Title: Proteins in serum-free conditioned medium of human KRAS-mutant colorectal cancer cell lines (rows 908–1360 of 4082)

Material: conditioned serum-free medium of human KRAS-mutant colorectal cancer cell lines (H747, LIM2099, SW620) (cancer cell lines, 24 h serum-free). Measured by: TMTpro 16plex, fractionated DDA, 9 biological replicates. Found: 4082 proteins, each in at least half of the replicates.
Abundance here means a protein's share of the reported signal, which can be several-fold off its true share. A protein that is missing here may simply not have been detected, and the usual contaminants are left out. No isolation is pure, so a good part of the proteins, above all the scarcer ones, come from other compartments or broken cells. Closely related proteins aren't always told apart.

rank	gene_name	protein_id	abundance (%)
908	TINAGL1	Q9GZM7	0.029
909	NAXE	Q8NCW5	0.029
910	PFDN5	Q99471	0.029
911	BAG3	O95817	0.029
912	CPSF6	Q16630	0.029
913	SOD2	P04179	0.029
914	TXNDC17	Q9BRA2	0.029
915	SDC1	P18827	0.028
916	COL5A1	P20908	0.028
917	CRKL	P46109	0.028
918	PPP5C	P53041	0.028
919	NAGLU	P54802	0.028
920	NT5E	P21589	0.028
921	HSPA13	P48723	0.028
922	EWSR1	Q01844	0.028
923	EIF3I	Q13347	0.028
924	PPP1R2	P41236	0.028
925	EPHA2	P29317	0.028
926	FEN1	P39748	0.028
927	MDK	P21741	0.028
928	PSME3IP1	Q9GZU8	0.028
929	IGFBP3	P17936	0.028
930	PRP4K	Q13523	0.028
931	ALYREF	Q86V81	0.028
932	CS	O75390	0.028
933	PRKAR2A	P13861	0.028
934	IPO9	Q96P70	0.028
935	ATP5F1B	P06576	0.028
936	SNRPA1	P09661	0.028
937	TGFB2	P61812	0.028
938	TXLNA	P40222	0.028
939	RRM1	P23921	0.028
940	CMAS	Q8NFW8	0.028
941	NRP2	O60462	0.028
942	AXL	P30530	0.028
943	FTH1	P02794	0.028
944	PVR	P15151	0.027
945	EHD1	Q9H4M9	0.027
946	GBA1	P04062	0.027
947	SRP9	P49458	0.027
948	CANX	P27824	0.027
949	BCCIP	Q9P287	0.027
950	ARGLU1	Q9NWB6	0.027
951	ENSEMBL:ENSBTAP00000032840	ENSEMBL:ENSBTAP00000032840	0.027
952	ECPAS	Q5VYK3	0.027
953	CD9	P21926	0.027
954	ENSA	O43768	0.027
955	EDIL3	O43854	0.027
956	SVEP1	Q4LDE5	0.027
957	EIF4G2	P78344	0.027
958	LMAN2	Q12907	0.027
959	S100A10	P60903	0.027
960	PPP1R7	Q15435	0.027
961	ASL	P04424	0.027
962	CUTA	O60888	0.027
963	XPOT	O43592	0.027
964	NAA25	Q14CX7	0.027
965	SERPINI1	Q99574	0.027
966	CTSV	O60911	0.027
967	MARCKSL1	P49006	0.027
968	TRAP1	Q12931	0.027
969	MTPN	P58546	0.027
970	SHMT2	P34897	0.027
971	CORO1B	Q9BR76	0.027
972	ADM	P35318	0.026
973	PFDN4	Q9NQP4	0.026
974	TCEA1	P23193	0.026
975	NUFIP2	Q7Z417	0.026
976	RPS14	P62263	0.026
977	ACAT2	Q9BWD1	0.026
978	ADA	P00813	0.026
979	UTP14A	Q9BVJ6	0.026
980	DDX27	Q96GQ7	0.026
981	CYRIB	Q9NUQ9	0.026
982	PFDN1	O60925	0.026
983	C1QBP	Q07021	0.026
984	CWC15	Q9P013	0.026
985	RBM12	Q9NTZ6	0.026
986	EIF3F	O00303	0.026
987	TPP1	O14773	0.026
988	FAM120A	Q9NZB2	0.026
989	PTX3	P26022	0.026
990	TPD52	P55327	0.026
991	PTGR1	Q14914	0.026
992	TAF15	Q92804	0.026
993	FHL2	Q14192	0.026
994	PPIH	O43447	0.026
995	ZPR1	O75312	0.026
996	SRSF9	Q13242	0.026
997	DNAJA1	P31689	0.026
998	ARPC5	O15511	0.026
999	LGMN	Q99538	0.025
1000	CIRBP	Q14011	0.025
1001	PSMB8	P28062	0.025
1002	RBM14	Q96PK6	0.025
1003	NMT1	P30419	0.025
1004	BPNT1	O95861	0.025
1005	PSMD5	Q16401	0.025
1006	COPE	O14579	0.025
1007	GOLGA3	Q08378	0.025
1008	MUC5AC	P98088	0.025
1009	STAT3	P40763	0.025
1010	VBP1	P61758	0.025
1011	METAP2	P50579	0.025
1012	RPS13	P62277	0.025
1013	BROX	Q5VW32	0.025
1014	DLST	P36957	0.025
1015	TFPI	P10646	0.025
1016	VCAM1	P19320	0.025
1017	CUL3	Q13618	0.025
1018	STC2	O76061	0.025
1019	SH3KBP1	Q96B97	0.025
1020	DPYSL3	Q14195	0.025
1021	TSG101	Q99816	0.025
1022	ATP5IF1	Q9UII2	0.025
1023	SRPX	P78539	0.025
1024	ARPC4	P59998	0.025
1025	NEO1	Q92859	0.025
1026	P3H1	Q32P28	0.025
1027	COPS4	Q9BT78	0.025
1028	F11R	Q9Y624	0.025
1029	BIN1	O00499	0.025
1030	PRMT5	O14744	0.025
1031	FAH	P16930	0.025
1032	LRG1	P02750	0.024
1033	COL6A2	P12110	0.024
1034	YLPM1	P49750	0.024
1035	HMGA2	P52926	0.024
1036	ITGBL1	O95965	0.024
1037	DNM1L	O00429	0.024
1038	NHERF1	O14745	0.024
1039	TNPO1	Q92973	0.024
1040	SWAP70	Q9UH65	0.024
1041	UBE2K	P61086	0.024
1042	HTATSF1	O43719	0.024
1043	UBA6	A0AVT1	0.024
1044	KLC1	Q07866	0.024
1045	SAFB2	Q14151	0.024
1046	PTGES3	Q15185	0.024
1047	MFGE8	Q08431	0.024
1048	CNN3	Q15417	0.024
1049	ZC3HAV1	Q7Z2W4	0.024
1050	PGP	A6NDG6	0.024
1051	SEMA4B	Q9NPR2	0.024
1052	VPS26A	O75436	0.024
1053	NSF	P46459	0.024
1054	SF3A3	Q12874	0.024
1055	ERC1	Q8IUD2	0.024
1056	MRE11	P49959	0.024
1057	NPLOC4	Q8TAT6	0.024
1058	NCBP1	Q09161	0.024
1059	THUMPD1	Q9NXG2	0.024
1060	CHMP4B	Q9H444	0.024
1061	DIS3	Q9Y2L1	0.024
1062	TTLL12	Q14166	0.023
1063	SHTN1	A0MZ66	0.023
1064	PTPRJ	Q12913	0.023
1065	MTAP	Q13126	0.023
1066	TSNAX	Q99598	0.023
1067	FKBP9	O95302	0.023
1068	PPP2R2A	P63151	0.023
1069	AFDN	P55196	0.023
1070	RPS17	P08708	0.023
1071	ADPRS	Q9NX46	0.023
1072	PSMB9	P28065	0.023
1073	CFDP1	Q9UEE9	0.023
1074	PRRC2A	P48634	0.023
1075	ARPC3	O15145	0.023
1076	CDK1	P06493	0.023
1077	TP53I3	Q53FA7	0.023
1078	UBE2N	P61088	0.023
1079	DCBLD2	Q96PD2	0.023
1080	LAMP1	P11279	0.023
1081	THBS3	P49746	0.023
1082	EIF4A3	P38919	0.023
1083	SRSF6	Q13247	0.023
1084	IMPA1	P29218	0.023
1085	RPS5	P46782	0.023
1086	PRPF4	O43172	0.023
1087	IST1	P53990	0.023
1088	CGB3	P0DN86	0.023
1089	SEC31A	O94979	0.023
1090	HMCN1	Q96RW7	0.023
1091	NUP93	Q8N1F7	0.023
1092	CCDC86	Q9H6F5	0.023
1093	DCPS	Q96C86	0.023
1094	HTRA1	Q92743	0.023
1095	G3BP2	Q9UN86	0.023
1096	INHBA	P08476	0.023
1097	LTBP4	Q8N2S1	0.023
1098	MINPP1	Q9UNW1	0.023
1099	HMGN5	P82970	0.022
1100	ROCK2	O75116	0.022
1101	XPO7	Q9UIA9	0.022
1102	PARP4	Q9UKK3	0.022
1103	SRSF2	Q01130	0.022
1104	EIF6	P56537	0.022
1105	CHD4	Q14839	0.022
1106	NUTF2	P61970	0.022
1107	CD46	P15529	0.022
1108	PUS7	Q96PZ0	0.022
1109	DENR	O43583	0.022
1110	TXNL1	O43396	0.022
1111	DSTN	P60981	0.022
1112	REXO2	Q9Y3B8	0.022
1113	AP1B1	Q10567	0.022
1114	UBTF	P17480	0.022
1115	EBNA1BP2	Q99848	0.022
1116	AK1	P00568	0.022
1117	ACAT1	P24752	0.022
1118	PIN4	Q9Y237	0.022
1119	EPS15L1	Q9UBC2	0.022
1120	VWA1	Q6PCB0	0.022
1121	SRP14	P37108	0.022
1122	DCTPP1	Q9H773	0.022
1123	PTPRS	Q13332	0.022
1124	PPIL1	Q9Y3C6	0.022
1125	SMARCA5	O60264	0.022
1126	MANF	P55145	0.022
1127	HLA-A	P04439	0.022
1128	ZC3H4	Q9UPT8	0.022
1129	BTD	P43251	0.022
1130	PDXK	O00764	0.022
1131	GRPEL1	Q9HAV7	0.022
1132	PLCB3	Q01970	0.022
1133	C9orf78	Q9NZ63	0.022
1134	SLC1A5	Q15758	0.022
1135	MAT2B	Q9NZL9	0.021
1136	OXCT1	P55809	0.021
1137	ADAR	P55265	0.021
1138	NT5DC1	Q5TFE4	0.021
1139	RPS28	P62857	0.021
1140	HEXIM1	O94992	0.021
1141	CPE	P16870	0.021
1142	CBX5	P45973	0.021
1143	PLS1	Q14651	0.021
1144	GCLC	P48506	0.021
1145	CZIB	Q9NWV4	0.021
1146	PHGDH	O43175	0.021
1147	ERAP2	Q6P179	0.021
1148	SLC4A1AP	Q9BWU0	0.021
1149	PPME1	Q9Y570	0.021
1150	U2SURP	O15042	0.021
1151	HGS	O14964	0.021
1152	RAD50	Q92878	0.021
1153	LRRC47	Q8N1G4	0.021
1154	ERP44	Q9BS26	0.021
1155	ATP6AP1	Q15904	0.021
1156	GLA	P06280	0.021
1157	RPRD1B	Q9NQG5	0.021
1158	SKP1	P63208	0.021
1159	EPS15	P42566	0.021
1160	PRCP	P42785	0.021
1161	MAGED2	Q9UNF1	0.021
1162	MISP	Q8IVT2	0.021
1163	TRA2B	P62995	0.021
1164	MTA2	O94776	0.021
1165	SH3GL1	Q99961	0.021
1166	RPL27A	P46776	0.021
1167	CSNK2A1	P68400	0.021
1168	H1-0	P07305	0.021
1169	H1-3	P16402	0.021
1170	BTF3	P20290	0.021
1171	HPCAL1	P37235	0.021
1172	CHID1	Q9BWS9	0.021
1173	BAG6	P46379	0.021
1174	DRG1	Q9Y295	0.021
1175	UCHL3	P15374	0.021
1176	PCBP1	Q15365	0.021
1177	PCOLCE2	Q9UKZ9	0.021
1178	CRABP2	P29373	0.021
1179	PHF5A	Q7RTV0	0.021
1180	MCMBP	Q9BTE3	0.021
1181	SUGT1	Q9Y2Z0	0.021
1182	HMGCS1	Q01581	0.021
1183	NMI	Q13287	0.021
1184	PEA15	Q15121	0.021
1185	CHORDC1	Q9UHD1	0.021
1186	MRTO4	Q9UKD2	0.02
1187	NCAPD2	Q15021	0.02
1188	GM2A	P17900	0.02
1189	LUC7L3	O95232	0.02
1190	ARHGAP1	Q07960	0.02
1191	CDH3	P22223	0.02
1192	IGF2BP3	O00425	0.02
1193	STAU1	O95793	0.02
1194	RPL9	P32969	0.02
1195	ATP5F1A	P25705	0.02
1196	CLIC4	Q9Y696	0.02
1197	PITPNB	P48739	0.02
1198	HTRA3	P83110	0.02
1199	EIF2B1	Q14232	0.02
1200	FTL	P02792	0.02
1201	ELOB	Q15370	0.02
1202	EIF4A2	Q14240	0.02
1203	LRRC59	Q96AG4	0.02
1204	MCAM	P43121	0.02
1205	OLFML2A	Q68BL7	0.02
1206	EIF3M	Q7L2H7	0.02
1207	USP39	Q53GS9	0.02
1208	NIF3L1	Q9GZT8	0.02
1209	GSPT1	P15170	0.02
1210	NOTUM	Q6P988	0.02
1211	DST	Q03001	0.02
1212	DNAJC7	Q99615	0.02
1213	PPP2R5D	Q14738	0.02
1214	PGM3	O95394	0.02
1215	RNF20	Q5VTR2	0.02
1216	SIAE	Q9HAT2	0.02
1217	PPIL3	Q9H2H8	0.02
1218	OSBP	P22059	0.02
1219	ANXA11	P50995	0.02
1220	ADSL	P30566	0.02
1221	CTSL	P07711	0.02
1222	CTPS1	P17812	0.02
1223	AREG	P15514	0.02
1224	GEMIN5	Q8TEQ6	0.02
1225	CCAR1	Q8IX12	0.02
1226	RAD21	O60216	0.02
1227	FARSA	Q9Y285	0.02
1228	UBE2M	P61081	0.02
1229	PRPF40A	O75400	0.02
1230	VAT1	Q99536	0.02
1231	RBM17	Q96I25	0.02
1232	REEP5	Q00765	0.02
1233	SCFD1	Q8WVM8	0.02
1234	NAT10	Q9H0A0	0.02
1235	GRWD1	Q9BQ67	0.02
1236	EXT1	Q16394	0.019
1237	CGN	Q9P2M7	0.019
1238	HDAC1	Q13547	0.019
1239	SLTM	Q9NWH9	0.019
1240	PLXNA1	Q9UIW2	0.019
1241	CAB39	Q9Y376	0.019
1242	XRN2	Q9H0D6	0.019
1243	APRT	P07741	0.019
1244	MSH2	P43246	0.019
1245	THOC2	Q8NI27	0.019
1246	ENAH	Q8N8S7	0.019
1247	PURA	Q00577	0.019
1248	RSU1	Q15404	0.019
1249	MDC1	Q14676	0.019
1250	ISYNA1	Q9NPH2	0.019
1251	EIF1	P41567	0.019
1252	RAB1A	P62820	0.019
1253	EML2	O95834	0.019
1254	QSOX2	Q6ZRP7	0.019
1255	DNAJC3	Q13217	0.019
1256	FAF1	Q9UNN5	0.019
1257	TWF1	Q12792	0.019
1258	RPL31	P62899	0.019
1259	UFD1	Q92890	0.019
1260	SUMO1	P63165	0.019
1261	FIP1L1	Q6UN15	0.019
1262	SZRD1	Q7Z422	0.019
1263	MFAP1	P55081	0.019
1264	RPL11	P62913	0.019
1265	PODXL	O00592	0.019
1266	CD55	P08174	0.019
1267	TCEAL4	Q96EI5	0.019
1268	SRI	P30626	0.019
1269	CDH13	P55290	0.019
1270	ITGA3	P26006	0.019
1271	ICAM1	P05362	0.019
1272	WASF2	Q9Y6W5	0.019
1273	RAD23A	P54725	0.019
1274	SRP68	Q9UHB9	0.019
1275	VAPA	Q9P0L0	0.019
1276	RPS15	P62841	0.019
1277	CGREF1	Q99674	0.019
1278	USP10	Q14694	0.019
1279	PIR	O00625	0.019
1280	DNAJA2	O60884	0.019
1281	SEMA5A	Q13591	0.018
1282	CORO1A	P31146	0.018
1283	ANXA4	P09525	0.018
1284	RPL15	P61313	0.018
1285	ENSEMBL:ENSBTAP00000037665	ENSEMBL:ENSBTAP00000037665	0.018
1286	CBX1	P83916	0.018
1287	CUL2	Q13617	0.018
1288	Q1RMK2	Q1RMK2	0.018
1289	COX5B	P10606	0.018
1290	GYG1	P46976	0.018
1291	OPA1	O60313	0.018
1292	POLR1G	O15446	0.018
1293	PNPT1	Q8TCS8	0.018
1294	SMNDC1	O75940	0.018
1295	GPS1	Q13098	0.018
1296	ARHGAP18	Q8N392	0.018
1297	OGFR	Q9NZT2	0.018
1298	PLAUR	Q03405	0.018
1299	RBBP6	Q7Z6E9	0.018
1300	S100P	P25815	0.018
1301	BAIAP2	Q9UQB8	0.018
1302	PPAT	Q06203	0.018
1303	YBX3	P16989	0.018
1304	VPS29	Q9UBQ0	0.018
1305	MYBBP1A	Q9BQG0	0.018
1306	SORL1	Q92673	0.018
1307	CYFIP1	Q7L576	0.018
1308	NAE1	Q13564	0.018
1309	ERH	P84090	0.018
1310	NAPRT	Q6XQN6	0.018
1311	CD59	P13987	0.018
1312	PITRM1	Q5JRX3	0.018
1313	PSPC1	Q8WXF1	0.018
1314	RPL37	P61927	0.018
1315	ECHS1	P30084	0.018
1316	MIF	P14174	0.018
1317	SRP72	O76094	0.018
1318	CRISPLD2	Q9H0B8	0.018
1319	CMBL	Q96DG6	0.018
1320	CLINT1	Q14677	0.018
1321	PHF6	Q8IWS0	0.018
1322	ADGRG6	Q86SQ4	0.018
1323	AEBP1	Q8IUX7	0.018
1324	LNPEP	Q9UIQ6	0.018
1325	SBDS	Q9Y3A5	0.018
1326	MMP14	P50281	0.018
1327	TRIM25	Q14258	0.018
1328	TUBA4A	P68366	0.018
1329	LSM8	O95777	0.018
1330	PPID	Q08752	0.018
1331	DAZAP1	Q96EP5	0.018
1332	GBE1	Q04446	0.018
1333	ADAM17	P78536	0.018
1334	WDR12	Q9GZL7	0.018
1335	UBE2I	P63279	0.018
1336	PSMD7	P51665	0.018
1337	CNN2	Q99439	0.018
1338	CPSF1	Q10570	0.018
1339	AIP	O00170	0.018
1340	DNM2	P50570	0.018
1341	MANBA	O00462	0.018
1342	TRIM29	Q14134	0.018
1343	CDC73	Q6P1J9	0.018
1344	PAWR	Q96IZ0	0.018
1345	ZFR	Q96KR1	0.018
1346	RNMT	O43148	0.018
1347	CFL2	Q9Y281	0.018
1348	UBA3	Q8TBC4	0.017
1349	RPS27A	P62979	0.017
1350	WDR5	P61964	0.017
1351	GMPR2	Q9P2T1	0.017
1352	DDAH2	O95865	0.017
1353	PRKAR1A	P10644	0.017
1354	KYAT3	Q6YP21	0.017
1355	TUFM	P49411	0.017
1356	GALNT7	Q86SF2	0.017
1357	SYAP1	Q96A49	0.017
1358	CNOT1	A5YKK6	0.017
1359	PTGFRN	Q9P2B2	0.017
1360	FBL	P22087	0.017